Culture-medium proteins of human HepaRG cells: 5 µM tebufenpyrad vs DMSO for 24 h

Tebufenpyrad blocks mitochondrial complex I, cutting the cell's main route to ATP. Differentiated human HepaRG liver cells were given fresh medium with 5 µM tebufenpyrad or with 1% DMSO alone. The proteins present in the medium were compared after 24 h.

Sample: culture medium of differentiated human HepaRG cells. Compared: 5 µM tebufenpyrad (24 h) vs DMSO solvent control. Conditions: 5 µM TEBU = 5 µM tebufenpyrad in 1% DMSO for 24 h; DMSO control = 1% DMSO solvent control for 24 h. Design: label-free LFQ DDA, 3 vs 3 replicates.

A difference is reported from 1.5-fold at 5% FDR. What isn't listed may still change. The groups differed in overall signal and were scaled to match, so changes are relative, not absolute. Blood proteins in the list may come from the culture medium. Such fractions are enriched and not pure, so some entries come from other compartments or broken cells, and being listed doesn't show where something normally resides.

Of 257 proteins tested, 32 were higher and 56 lower in “5 µM TEBU” than in “DMSO control”.

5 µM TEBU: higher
{"symbol": "GDF15", "name": "Growth/differentiation factor 15", "factor": "8.7x", "replicates_agreeing": "3/3"}
{"symbol": "IGFBP1", "name": "Insulin-like growth factor-binding protein 1", "factor": "6.1x", "replicates_agreeing": "3/3"}
{"symbol": "HINT1", "name": "Adenosine 5'-monophosphoramidase HINT1", "factor": "5.7x", "replicates_agreeing": "3/3"}
{"symbol": "EPHX1", "name": "Epoxide hydrolase 1", "factor": "4.4x", "replicates_agreeing": "3/3"}
{"symbol": "G6PD", "name": "Glucose-6-phosphate 1-dehydrogenase", "factor": "4.3x", "replicates_agreeing": "3/3"}
{"symbol": "RPL12", "name": "Large ribosomal subunit protein uL11", "factor": "4.3x", "replicates_agreeing": "3/3"}
{"symbol": "IDI1", "name": "Isopentenyl-diphosphate Delta-isomerase 1", "factor": "4.1x", "replicates_agreeing": "3/3"}
{"symbol": "HLA-C", "name": "HLA class I histocompatibility antigen, C alpha chain", "factor": "3.6x", "replicates_agreeing": "3/3"}
{"symbol": "UGDH", "name": "UDP-glucose 6-dehydrogenase", "factor": "3.3x", "replicates_agreeing": "3/3"}
{"symbol": "SERPINE1", "name": "Plasminogen activator inhibitor 1", "factor": "3.3x", "replicates_agreeing": "3/3"}
{"symbol": "ACAA2", "name": "3-ketoacyl-CoA thiolase, mitochondrial", "factor": "3.2x", "replicates_agreeing": "3/3"}
{"symbol": "PGD", "name": "6-phosphogluconate dehydrogenase, decarboxylating", "factor": "3.1x", "replicates_agreeing": "3/3"}
{"symbol": "ALDH2", "name": "Aldehyde dehydrogenase, mitochondrial", "factor": "2.9x", "replicates_agreeing": "3/3"}
{"symbol": "PROCR", "name": "Endothelial protein C receptor", "factor": "2.6x", "replicates_agreeing": "3/3"}
{"symbol": "HNRNPK", "name": "Heterogeneous nuclear ribonucleoprotein K", "factor": "2.5x", "replicates_agreeing": "3/3"}
{"symbol": "IL1RL1", "name": "Interleukin-1 receptor-like 1", "factor": "2.4x", "replicates_agreeing": "3/3"}
{"symbol": "TXNRD1", "name": "Thioredoxin reductase 1, cytoplasmic", "factor": "2.2x", "replicates_agreeing": "3/3"}
{"symbol": "ALDOA", "name": "Fructose-bisphosphate aldolase A", "factor": "2.2x", "replicates_agreeing": "3/3"}
{"symbol": "HSP90AB1", "name": "Heat shock protein HSP 90-beta", "factor": "1.9x", "replicates_agreeing": "3/3"}
{"symbol": "DDT/DDTL", "name": "D-dopachrome decarboxylase", "factor": "1.9x", "replicates_agreeing": "3/3"}
{"symbol": "PKM", "name": "Pyruvate kinase PKM", "factor": "1.8x", "replicates_agreeing": "3/3"}
{"symbol": "MDH2", "name": "Malate dehydrogenase, mitochondrial", "factor": "1.8x", "replicates_agreeing": "3/3"}
{"symbol": "GAPDH", "name": "Glyceraldehyde-3-phosphate dehydrogenase", "factor": "1.7x", "replicates_agreeing": "3/3"}
{"symbol": "MDH1", "name": "Malate dehydrogenase, cytoplasmic", "factor": "1.7x", "replicates_agreeing": "3/3"}
{"symbol": "MIF", "name": "Macrophage migration inhibitory factor", "factor": "1.7x", "replicates_agreeing": "3/3"}
{"symbol": "NME2/NME1/NME2P1", "name": "Nucleoside diphosphate kinase B", "factor": "1.6x", "replicates_agreeing": "3/3"}
{"symbol": "PGAM1", "name": "Phosphoglycerate mutase 1", "factor": "1.6x", "replicates_agreeing": "3/3"}
{"symbol": "CFL1", "name": "Cofilin-1", "factor": "1.6x", "replicates_agreeing": "3/3"}
{"symbol": "PPIA", "name": "Peptidyl-prolyl cis-trans isomerase A", "factor": "1.6x", "replicates_agreeing": "3/3"}
{"symbol": "CTSB", "name": "Cathepsin B", "factor": "1.5x", "replicates_agreeing": "3/3"}
{"symbol": "PGK1", "name": "Phosphoglycerate kinase 1", "factor": "1.5x", "replicates_agreeing": "3/3"}
{"symbol": "GATM", "name": "Glycine amidinotransferase, mitochondrial", "factor": "1.5x", "replicates_agreeing": "3/3"}

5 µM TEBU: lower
{"gene_name": "HABP2", "protein": "Factor VII-activating protease", "factor": "19x", "replicates_agreeing": "3/3"}
{"gene_name": "LRG1", "protein": "Leucine-rich alpha-2-glycoprotein", "factor": "18x", "replicates_agreeing": "3/3"}
{"gene_name": "CP", "protein": "Ceruloplasmin", "factor": "17x", "replicates_agreeing": "3/3"}
{"gene_name": "SAA4", "protein": "Serum amyloid A-4 protein", "factor": "16x", "replicates_agreeing": "3/3"}
{"gene_name": "CXCL13", "protein": "C-X-C motif chemokine 13", "factor": "14x", "replicates_agreeing": "3/3"}
{"gene_name": "CFHR1", "protein": "Complement factor H-related protein 1", "factor": "8.2x", "replicates_agreeing": "3/3"}
{"gene_name": "C4B", "protein": "Complement C4-B", "factor": "7.6x", "replicates_agreeing": "3/3"}
{"gene_name": "PROS1", "protein": "Vitamin K-dependent protein S", "factor": "6.4x", "replicates_agreeing": "3/3"}
{"gene_name": "IGFBP2", "protein": "Insulin-like growth factor-binding protein 2", "factor": "6x", "replicates_agreeing": "3/3"}
{"gene_name": "SULF2", "protein": "Extracellular sulfatase Sulf-2", "factor": "6x", "replicates_agreeing": "3/3"}
{"gene_name": "ANGPTL3", "protein": "Angiopoietin-related protein 3", "factor": "5.9x", "replicates_agreeing": "3/3"}
{"gene_name": "SAA1", "protein": "Serum amyloid A-1 protein", "factor": "5.2x", "replicates_agreeing": "3/3"}
{"gene_name": "SERPINA3", "protein": "Alpha-1-antichymotrypsin", "factor": "4.9x", "replicates_agreeing": "3/3"}
{"gene_name": "LBP", "protein": "Lipopolysaccharide-binding protein", "factor": "4.9x", "replicates_agreeing": "3/3"}
{"gene_name": "EFEMP1", "protein": "EGF-containing fibulin-like extracellular matrix protein 1", "factor": "4.9x", "replicates_agreeing": "3/3"}
{"gene_name": "ANG", "protein": "Angiogenin", "factor": "4.5x", "replicates_agreeing": "3/3"}
{"gene_name": "FSTL1", "protein": "Follistatin-related protein 1", "factor": "4.4x", "replicates_agreeing": "3/3"}
{"gene_name": "CFH", "protein": "Complement factor H", "factor": "4.4x", "replicates_agreeing": "3/3"}
{"gene_name": "TIMP1", "protein": "Metalloproteinase inhibitor 1", "factor": "4.2x", "replicates_agreeing": "3/3"}
{"gene_name": "BMP1", "protein": "Bone morphogenetic protein 1", "factor": "4.1x", "replicates_agreeing": "3/3"}
{"gene_name": "APOE", "protein": "Apolipoprotein E", "factor": "4x", "replicates_agreeing": "3/3"}
{"gene_name": "HTRA1", "protein": "Serine protease HTRA1", "factor": "4x", "replicates_agreeing": "3/3"}
{"gene_name": "FN1", "protein": "Fibronectin", "factor": "3.9x", "replicates_agreeing": "3/3"}
{"gene_name": "AGRN", "protein": "Agrin", "factor": "3.6x", "replicates_agreeing": "3/3"}
{"gene_name": "FGL1", "protein": "Fibrinogen-like protein 1", "factor": "3.6x", "replicates_agreeing": "3/3"}
{"gene_name": "C3", "protein": "Complement C3", "factor": "3.6x", "replicates_agreeing": "3/3"}
{"gene_name": "MFGE8", "protein": "Lactadherin", "factor": "3.5x", "replicates_agreeing": "3/3"}
{"gene_name": "CHI3L1", "protein": "Chitinase-3-like protein 1", "factor": "3.5x", "replicates_agreeing": "3/3"}
{"gene_name": "RARRES2", "protein": "Retinoic acid receptor responder protein 2", "factor": "3.3x", "replicates_agreeing": "3/3"}
{"gene_name": "CPB2", "protein": "Carboxypeptidase B2", "factor": "3.2x", "replicates_agreeing": "3/3"}
{"gene_name": "C1R", "protein": "Complement C1r subcomponent", "factor": "3.1x", "replicates_agreeing": "3/3"}
{"gene_name": "C1S", "protein": "Complement C1s subcomponent", "factor": "3x", "replicates_agreeing": "3/3"}
{"gene_name": "IGFBP4", "protein": "Insulin-like growth factor-binding protein 4", "factor": "3x", "replicates_agreeing": "3/3"}
{"gene_name": "SLPI", "protein": "Antileukoproteinase", "factor": "3x", "replicates_agreeing": "3/3"}
{"gene_name": "CFB", "protein": "Complement factor B", "factor": "2.9x", "replicates_agreeing": "3/3"}
{"gene_name": "SERPINA5", "protein": "Plasma serine protease inhibitor", "factor": "2.8x", "replicates_agreeing": "3/3"}
{"gene_name": "SERPINA4", "protein": "Kallistatin", "factor": "2.7x", "replicates_agreeing": "3/3"}
{"gene_name": "CFI", "protein": "Complement factor I", "factor": "2.6x", "replicates_agreeing": "3/3"}
{"gene_name": "CLU", "protein": "Clusterin", "factor": "2.5x", "replicates_agreeing": "3/3"}
{"gene_name": "CST3", "protein": "Cystatin-C", "factor": "2.5x", "replicates_agreeing": "3/3"}
{"gene_name": "AZGP1", "protein": "Zinc-alpha-2-glycoprotein", "factor": "2.4x", "replicates_agreeing": "3/3"}
{"gene_name": "TIMP2", "protein": "Metalloproteinase inhibitor 2", "factor": "2.4x", "replicates_agreeing": "3/3"}
{"gene_name": "LGALS3BP", "protein": "Galectin-3-binding protein", "factor": "2.4x", "replicates_agreeing": "3/3"}
{"gene_name": "C4A", "protein": "Complement C4-A", "factor": "2.3x", "replicates_agreeing": "3/3"}
{"gene_name": "B4GALT1", "protein": "Beta-1,4-galactosyltransferase 1", "factor": "2.3x", "replicates_agreeing": "3/3"}
{"gene_name": "SERPING1", "protein": "Plasma protease C1 inhibitor", "factor": "2.3x", "replicates_agreeing": "3/3"}
{"gene_name": "TFPI", "protein": "Tissue factor pathway inhibitor", "factor": "2.1x", "replicates_agreeing": "3/3"}
{"gene_name": "MAN1A1", "protein": "Mannosyl-oligosaccharide 1,2-alpha-mannosidase IA", "factor": "2.1x", "replicates_agreeing": "3/3"}
{"gene_name": "F12", "protein": "Coagulation factor XII", "factor": "2.1x", "replicates_agreeing": "3/3"}
{"gene_name": "CTSD", "protein": "Cathepsin D", "factor": "2x", "replicates_agreeing": "3/3"}
{"gene_name": "ORM1", "protein": "Alpha-1-acid glycoprotein 1", "factor": "1.9x", "replicates_agreeing": "3/3"}
{"gene_name": "AGT", "protein": "Angiotensinogen", "factor": "1.9x", "replicates_agreeing": "3/3"}
{"gene_name": "ORM2", "protein": "Alpha-1-acid glycoprotein 2", "factor": "1.9x", "replicates_agreeing": "3/3"}
{"gene_name": "NUCB1", "protein": "Nucleobindin-1", "factor": "1.8x", "replicates_agreeing": "3/3"}
{"gene_name": "CPN2", "protein": "Carboxypeptidase N subunit 2", "factor": "1.7x", "replicates_agreeing": "3/3"}
{"gene_name": "TSKU", "protein": "Tsukushi", "factor": "1.6x", "replicates_agreeing": "3/3"}

Many proteins that hepatocytes secrete into plasma are lower, including factor VII-activating protease, LRG1, ceruloplasmin, serum amyloid A-4, complement proteins and apolipoprotein E. GDF15 and IGFBP1, both induced in liver cells under metabolic stress, are higher. Rises in cytosolic enzymes such as G6PD, 6-phosphogluconate dehydrogenase and glycolytic enzymes in the medium probably reflect leakage from damaged cells rather than induction.